# Klhl42 – Kelch-like protein 42, Mus musculus

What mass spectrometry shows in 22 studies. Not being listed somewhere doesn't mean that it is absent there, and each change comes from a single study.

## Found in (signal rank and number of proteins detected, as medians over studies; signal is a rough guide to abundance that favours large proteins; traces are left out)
• MIN6 cells; #1200 of 8300 (1 study)
• nucleus pulposus; #2500 of 4300 (1 study)
• podocytes; #3800 of 7400 (1 study)
• primary neurons; #4500 of 9200 (1 study)
• kidney; #4200 of 6800 (1 study)
• thoracic aorta; #4700 of 7900 (1 study)
• hippocampus; #4800 of 7500 (2 studies, 4200 to 5300)
• embryonic fibroblasts; #5300 of 8800 (3 studies, 4500 to 5500)
• cortical neurons; #5200 of 7700 (2 studies, 4500 to 5900)
• IMG microglial cells; #5400 of 8100 (1 study)

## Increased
• CD3/CD28 activation for 24 h vs non-stimulated, empty vector — primary CD4+ T cells from mice transduced with an empty vector — 1.8x (n=4)
• CD3/CD28 activation for 48 h vs non-stimulated, empty vector — primary CD4+ T cells from mice transduced with an empty vector — 1.9x (n=4)
• 4F mini-oocytes (day 21) vs in vivo fully grown oocytes — oocyte-like cells (mini-oocytes) induced in culture from mouse embryonic stem cells vs fully grown oocytes collected from ovaries of mice — 2x (n=3)

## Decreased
• anti-IgM + anti-CD40 (40 h) vs naive — B cells purified from lymph nodes of adult C57BL/6 mice — quantified only in naive (n=3)
• anti-IgM + IL-4 (40 h) vs naive — B cells purified from lymph nodes of adult C57BL/6 mice — quantified only in naive (n=3)
• 4 weeks vs 1 week of age — brain of C57BL/6J mice — 1.5x (n=9)
• CYLD-deficient vs wild-type, day 4 of reprogramming — mouse embryonic fibroblasts and early iPSC colonies during reprogramming with Yamanaka factors — 1.7x (n=3)
• 72 h of epiblast-like cell induction vs untreated — mouse embryonic stem cells (E14TG2a) differentiated towards epiblast-like cells — 1.8x (n=4)
• 6-AN/Cys@ZIF-8 (24 h) vs untreated — mouse Hepa1-6 hepatoma cells — 1.7x (n=4)
• LPS vs untreated, in ROSA control knockout cells — RAW264.7-Dox-Cas9 mouse macrophage cells with Cas9 induced by doxycycline — 1.6x (n=3)